# NAGA – Alpha-N-acetylgalactosaminidase in Homo sapiens (entries 1 to 231 of 693)

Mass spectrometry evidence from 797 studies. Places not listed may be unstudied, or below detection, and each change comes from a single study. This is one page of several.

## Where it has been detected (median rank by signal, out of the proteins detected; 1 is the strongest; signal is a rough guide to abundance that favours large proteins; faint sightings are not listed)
choroid plexus organoids [#200 of 6300 (1 study)]
iPSC-derived microglia [#200 of 4800 (4 studies, 70 to 480)]
retinal pigment epithelium [#270 of 7100 (1 study)]
differentiated neurons [#280 of 3200 (1 study)]
OVCAR-8 cells [#560 of 6000 (1 study)]
skin mast cells [#400 of 2900 (1 study)]
adipose tissue mast cells [#420 of 3000 (1 study)]
iPSC-derived macrophages [#530 of 4500 (4 studies, 370 to 680)]
mammary xenograft tumor (Homo sapiens with Mus musculus) [#740 of 8100 (1 study)]
sweat [#260 of 920 (2 studies)]
feces [#240 of 610 (1 study)]
cultured adipocytes [#810 of 6000 (1 study)]
microglia [#930 of 7200 (1 study)]
lentoid bodies [#1000 of 8700 (1 study)]
placenta barrier model [#930 of 7000 (1 study)]
aqueous humor [#320 of 780 (5 studies, 280 to 330)]
iPSC-derived retinal pigment epithelium [#1000 of 7600 (1 study)]
iPSC-derived midbrain dopaminergic neurons [#1000 of 6800 (2 studies)]
ReN-derived astrocytes [#600 of 2300 (1 study)]
skin tumor [#1000 of 6500 (1 study)]
peripheral blood AML blasts [#960 of 5500 (1 study)]
vitreous humor [#340 of 650 (2 studies, 310 to 360)]
synovial fibroblasts [#1000 of 6000 (1 study)]
intestinal organoid monolayers (Homo sapiens with microbial community) [#1100 of 6300 (1 study)]
prostate cancer organoids [#1100 of 7100 (1 study)]
urine [#490 of 1300 (10 studies, middle half 410 to 660)]
monocyte-derived macrophages [#900 of 4300 (9 studies, middle half 780 to 1100)]
iPSC-derived astrocytes [#1200 of 6800 (4 studies, 670 to 2400)]
monocyte-derived dendritic cells [#690 of 2100 (1 study)]
cardiac endothelial cells [#1400 of 8400 (1 study)]
carotid artery [#710 of 2200 (1 study)]
induced hepatocytes [#1200 of 5900 (1 study)]
lung endothelial cells [#1400 of 8500 (1 study)]
MDA-MB-435 cells [#700 of 2000 (1 study)]
brainstem organoids [#880 of 3000 (1 study)]
pancreatic stroma [#1200 of 5300 (1 study)]
kidney endothelial cells [#1500 of 8500 (1 study)]
articular chondrocytes [#1400 of 7200 (1 study)]
aortic endothelial cells [#1500 of 8600 (1 study)]
stem cell-derived islets [#1100 of 4700 (1 study)]
OMM2.3 cells [#960 of 3300 (1 study)]
monocytes (Homo sapiens with Zika virus) [#900 of 2800 (1 study)]
pancreatic neuroendocrine neoplasm [#1400 of 7000 (1 study)]
neuroepithelial stem cells [#1000 of 3200 (1 study)]
iPSC-derived cardiomyocytes [#1400 of 6100 (6 studies, 940 to 2800)]
cerebral organoids [#1300 of 5400 (9 studies, middle half 1300 to 1800)]
seminal plasma [#500 of 780 (1 study)]
tumor-associated macrophages [#1200 of 4700 (2 studies, 1000 to 1400)]
bone marrow mesenchymal stromal cells [#1300 of 4800 (2 studies, 460 to 2100)]
liver endothelial cells [#1700 of 8400 (1 study)]
1411H cells [#860 of 2100 (1 study)]
MUTZ-3 cells [#1200 of 4200 (1 study)]
hESC-derived organoids [#1600 of 7200 (1 study)]
brain endothelial cells [#1800 of 8500 (1 study)]
blood outgrowth endothelial cells [#1700 of 8300 (1 study)]
kidney tubulointerstitium [#1600 of 6800 (1 study)]
thoracic aorta [#1600 of 6800 (1 study)]
pancreatic cancer cell lines [#1100 of 3500 (1 study)]
neural stem cells [#1800 of 8400 (2 studies, 1300 to 2200)]
paraganglioma [#1200 of 3500 (1 study)]
endothelial colony forming cells [#1800 of 8300 (1 study)]
primary hepatocytes [#1500 of 5400 (2 studies, 1000 to 1900)]
dermal fibroblasts [#1400 of 5000 (9 studies, middle half 1100 to 1900)]
air-liquid interface bronchial epithelial cultures (Homo sapiens with Rhinovirus C) [#890 of 1900 (1 study)]
monocytes [#1100 of 2900 (4 studies, 530 to 2400)]
semen [#720 of 1300 (2 studies, 410 to 1000)]
LNCaP cells [#1600 of 6100 (6 studies, 1300 to 3200)]
infrarenal aorta [#1000 of 2300 (1 study)]
midbrain organoids [#1400 of 4400 (2 studies, 990 to 1800)]
rectal cancer [#1300 of 4000 (1 study)]
coronary artery endothelial cells [#1400 of 4700 (3 studies, 1100 to 1900)]
exocrine pancreas parenchyma [#1600 of 5900 (1 study)]
H441 cells [#1800 of 7600 (3 studies, 1800 to 2300)]
nasal secretions [#780 of 1400 (1 study)]
placenta [#840 of 1600 (3 studies, 840 to 1000)]
macrophages [#1300 of 3600 (2 studies, 1000 to 1500)]
CD8+ CAR-T cells [#1700 of 6400 (1 study)]
lung adenocarcinoma cells [#1800 of 7100 (2 studies, 1300 to 2300)]
cerebrospinal fluid [#750 of 1300 (4 studies, 490 to 1100)]
circulating osteoprogenitor cells [#1100 of 2900 (1 study)]
LGG275 astrocytoma cells [#1600 of 5300 (1 study)]
pancreatic duct-like organoids [#1500 of 5200 (2 studies, 740 to 2300)]
3D intestinal model [#700 of 1100 (1 study)]
SK-MEL-2 cells [#1700 of 6600 (1 study)]
dermal interstitial fluid [#780 of 1300 (1 study)]
OCI-AML2 cells [#1600 of 5200 (2 studies, 1600 to 1700)]
prostate [#1500 of 4700 (2 studies, 1000 to 2000)]
hepatocyte-like cells [#1300 of 3300 (1 study)]
iPSC-derived dopaminergic neurons [#2100 of 8800 (1 study)]
differentiated neural progenitor cells [#1700 of 5900 (1 study)]
occipital artery [#1500 of 4200 (1 study)]
MV4-11 cells [#1800 of 6300 (6 studies, 1300 to 3300)]
sperm [#1600 of 5000 (3 studies, 1200 to 2200)]
kidney organoids [#1400 of 3800 (2 studies, 1000 to 1800)]
prostate tumor orthograft (Homo sapiens with Mus musculus) [#1200 of 2700 (1 study)]
THP-1 cells (Homo sapiens with Semliki Forest virus) [#1600 of 4900 (1 study)]
lung tumor [#1800 of 5700 (4 studies, 750 to 2500)]
THP-1 macrophages [#1500 of 4000 (10 studies, middle half 1200 to 1900)]
tear fluid [#1200 of 2700 (4 studies, 850 to 1500)]
liver metastasis [#2000 of 7000 (1 study)]
BE(2)-C cells [#2000 of 7400 (1 study)]
hepatocyte spheroids [#1300 of 3200 (1 study)]
DAOY cells [#2000 of 7000 (1 study)]
OCI cells [#1300 of 2900 (1 study)]
THP-1 cells [#1700 of 4800 (15 studies, middle half 1300 to 2100)]
bronchoalveolar lavage fluid [#1100 of 2000 (3 studies, 610 to 3100)]
Caco-2 cells [#1700 of 4900 (6 studies, 1300 to 3800)]
MEG-01 cells [#2100 of 7300 (2 studies, 800 to 3300)]
jejunal enteroids [#2000 of 6700 (1 study)]
iPSC-derived cortical neurons [#1800 of 5500 (2 studies, 1300 to 2300)]
patient-derived tumoroids [#2000 of 6600 (1 study)]
aortic valve [#1500 of 3800 (1 study)]
brain organoids (Homo sapiens with Oropouche virus) [#1800 of 5200 (1 study)]
peripheral blood leukemia cells [#1900 of 5600 (3 studies, 1300 to 2000)]
DKFZ-BT66 cells [#1900 of 5700 (1 study)]
podocytes [#1200 of 2400 (1 study)]
monocyte-derived mature dendritic cells (Homo sapiens with Human alphaherpesvirus 1) [#1500 of 3900 (1 study)]
NCI-H929 cells [#2300 of 8500 (1 study)]
stem cell-derived cardiomyocyte aggregates [#1600 of 4000 (1 study)]
cardiac fibroblasts [#1600 of 3900 (1 study)]
jejunal mucosa [#2000 of 6400 (1 study)]
adrenal gland [#2000 of 6300 (3 studies, 1500 to 3300)]
colon [#1700 of 4400 (5 studies, 1400 to 3300)]
iPSC-derived podocytes [#1500 of 3400 (1 study)]
THP-1 cells (Homo sapiens with Mycobacterium marinum) [#1400 of 3100 (1 study)]
EBC-1 cells [#1800 of 5000 (2 studies, 1100 to 2500)]
temporal artery [#1600 of 4200 (1 study)]
HMy2.C1R cells [#2200 of 7700 (1 study)]
CD8+ T cell clones [#1400 of 2800 (1 study)]
3D bone model [#1500 of 3300 (1 study)]
hepatic stellate cells [#2100 of 6400 (1 study)]
DKFZ-BT40 cells [#1900 of 5600 (1 study)]
intermediate monocytes [#1600 of 4100 (1 study)]
HPAC cells [#2000 of 6100 (1 study)]
monocyte-derived mature dendritic cells (Homo sapiens with Human alphaherpesvirus 2) [#1600 of 3900 (1 study)]
pancreatic tumor [#2400 of 8200 (2 studies, 2100 to 2600)]
OCI-AML3 cells [#1700 of 4300 (3 studies, 810 to 2000)]
Merkel cell carcinoma xenograft tumor (Homo sapiens with Mus musculus) [#2700 of 11000 (1 study)]
MRC-5 cells [#2000 of 5900 (1 study)]
mature monocyte-derived dendritic cells (Homo sapiens with human herpesvirus 1) [#1600 of 3800 (1 study)]
SKM-1 cells [#2100 of 6000 (1 study)]
U2OS cells [#2100 of 6000 (12 studies, middle half 1900 to 3200)]
medulloblastoma [#2300 of 7700 (2 studies, 2000 to 2700)]
NCI-H2030 cells [#2000 of 5600 (2 studies, 1400 to 2600)]
astrocytes (Homo sapiens with Human immunodeficiency virus 1 with Severe acute respiratory syndrome coronavirus 2) [#2000 of 5600 (1 study)]
neutrophils [#1700 of 3800 (2 studies, 1500 to 1800)]
ML-2 cells [#2100 of 5800 (1 study)]
trophectoderm-like cells [#2500 of 8600 (1 study)]
mature monocyte-derived dendritic cells (Homo sapiens with human herpesvirus 2) [#1700 of 3800 (1 study)]
iPSC-derived astrocytes (Homo sapiens with JC polyomavirus) [#2400 of 7600 (1 study)]
anus [#1400 of 2600 (1 study)]
amnion [#1300 of 2100 (1 study)]
cardiac organoids [#2000 of 5200 (2 studies, 1900 to 2100)]
skin [#1600 of 3400 (7 studies, 160 to 3600)]
jejunal enterocytes [#2200 of 6200 (1 study)]
HCC1937 cells [#1800 of 4100 (1 study)]
KURAMOCHI cells [#2000 of 5100 (1 study)]
diffuse intrinsic pontine glioma cells [#1400 of 2600 (1 study)]
skin fibroblasts [#1800 of 4400 (7 studies, 1200 to 3300)]
cortical organoids [#1900 of 4900 (4 studies, 910 to 2500)]
monocyte-derived mature dendritic cells [#1700 of 3900 (1 study)]
cartilage chondrocytes [#1600 of 3100 (1 study)]
iPSC-derived midbrain progenitor cells [#2300 of 6700 (1 study)]
A2780 cells [#2400 of 7300 (3 studies, 2100 to 3000)]
kidney tubules [#2000 of 5000 (1 study)]
VCaP cells [#2200 of 6300 (2 studies, 660 to 3800)]
HMC3 cells [#2500 of 8100 (2 studies, 2500 to 2600)]
granulosa cells [#2100 of 5700 (1 study)]
EA.hy926 cells [#2500 of 7900 (2 studies, 2100 to 2900)]
iPSC-derived neurons [#2500 of 7500 (4 studies, 1500 to 3200)]
pancreatic cancer cells [#2200 of 5900 (2 studies, 1400 to 3000)]
iPSC-derived neural cells [#2600 of 8300 (1 study)]
stratum corneum [#1700 of 3500 (1 study)]
breast [#2300 of 6600 (2 studies, 2300 to 2400)]
liver [#2000 of 4800 (17 studies, middle half 1700 to 2500)]
H1299 cells [#2500 of 7500 (2 studies, 1100 to 3900)]
HFFF2 cells [#2400 of 6700 (1 study)]
kidney cortex [#2000 of 4600 (2 studies, 1700 to 2300)]
astrocytes (Homo sapiens with Severe acute respiratory syndrome coronavirus 2) [#2200 of 5600 (1 study)]
kidney [#1600 of 3000 (6 studies, 620 to 2100)]
HUVEC [#2500 of 7500 (4 studies, 1800 to 3900)]
AML cells [#2200 of 5800 (4 studies, 870 to 3400)]
dental pulp stem cells [#1900 of 4400 (1 study)]
OMM2.5 cells [#1700 of 3400 (1 study)]
placental villi (Homo sapiens with Zika virus) [#1600 of 3200 (1 study)]
leukemic stem/progenitor cells [#2600 of 7800 (1 study)]
AML blasts [#2200 of 5800 (2 studies, 2100 to 2400)]
NCI-H660 cells [#2800 of 9500 (1 study)]
MRC-5 cells (Homo sapiens with Simian adenovirus Y25 with Severe acute respiratory syndrome coronavirus 2) [#2300 of 5900 (1 study)]
exocrine pancreas [#2200 of 5800 (2 studies, 1700 to 2700)]
astrocytes [#2200 of 5600 (1 study)]
head and neck squamous cell carcinoma tumor [#2800 of 9200 (1 study)]
mobilized peripheral blood CD34+ cells [#2700 of 8300 (1 study)]
coronary artery smooth muscle cells [#1800 of 3600 (2 studies, 1500 to 2100)]
heart [#1600 of 2800 (1 study)]
medulloblastoma tumor [#2700 of 8300 (1 study)]
cancer-associated fibroblasts [#2400 of 6700 (2 studies, 2300 to 2500)]
nasal epithelium ALI culture [#2000 of 4300 (1 study)]
mature monocyte-derived dendritic cells [#1800 of 3800 (1 study)]
hepatocytes [#1900 of 4100 (7 studies, 1700 to 2300)]
HepaRG cells [#1400 of 2300 (2 studies, 1200 to 1700)]
colorectal tumor [#2400 of 6100 (3 studies, 2300 to 2400)]
patient-derived glioblastoma cells [#1900 of 4100 (1 study)]
enteroids [#2400 of 6300 (1 study)]
T47D cells [#2000 of 4300 (6 studies, 1500 to 3500)]
Kasumi-1 cells [#2200 of 5000 (2 studies, 1800 to 2500)]
LP-1 cells [#2700 of 8100 (1 study)]
CD4+ T cells [#2700 of 7700 (2 studies, 1500 to 3800)]
cytotrophoblast progenitor cells [#1700 of 2900 (1 study)]
pericytes (Homo sapiens with Severe acute respiratory syndrome coronavirus 2) [#2500 of 6500 (1 study)]
HFFF-TERT fibroblasts (Homo sapiens with human cytomegalovirus) [#2300 of 5800 (1 study)]
DLD-1 cells [#2500 of 6600 (5 studies, 2200 to 3800)]
pluripotent stem cells [#2300 of 5600 (1 study)]
anterior lens capsule [#2300 of 5500 (1 study)]
EOL-1 cells [#2400 of 5900 (1 study)]
SCC13 cells [#2100 of 4400 (1 study)]
pericytes (Homo sapiens with Human immunodeficiency virus 1 with Severe acute respiratory syndrome coronavirus 2) [#2500 of 6500 (1 study)]
LX-2 cells [#2700 of 7300 (2 studies, 2200 to 3100)]
HEL cells [#2300 of 5500 (1 study)]
colon mucosa [#1900 of 3700 (4 studies, 1500 to 2100)]
fibroblasts [#2600 of 6800 (5 studies, 1400 to 3700)]
skeletal muscle myotubes [#1800 of 3400 (2 studies, 1800 to 1900)]
placental villi [#1800 of 3200 (1 study)]
Calu-3 cells [#2700 of 7400 (2 studies, 2700 to 2800)]
iris [#1700 of 2800 (1 study)]
breast tumor [#2200 of 4700 (4 studies, 1200 to 3300)]
MFM223 and MDA-MB-231 cells [#2600 of 6900 (1 study)]
MOLM-13 cells [#2800 of 7600 (2 studies, 2400 to 3100)]
BT40 cells [#2200 of 4600 (1 study)]
SK-MEL-28 cells [#3300 of 11000 (1 study)]
PLB-985 cells [#2400 of 5900 (1 study)]